Rattus norvegicus Fcgbp (Mucin-2)

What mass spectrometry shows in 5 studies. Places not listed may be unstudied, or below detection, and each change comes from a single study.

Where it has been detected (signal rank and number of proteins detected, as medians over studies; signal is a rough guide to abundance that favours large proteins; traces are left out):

* intestinal fluid: #7 of 480 (1 study)
* colon: #69 of 1800 (1 study)
* bronchoalveolar lavage fluid: #410 of 1100 (1 study)
* cerebrospinal fluid: #620 of 990 (1 study)

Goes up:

* lung tissue of rats | 3 h after oleic acid vs before treatment | 5x (n=3)
* lung tissue of rats | 6 h after oleic acid vs before treatment | 2.8x (n=3)
* lung tissue of rats | 24 h after oleic acid vs before treatment | 2.3x (n=3)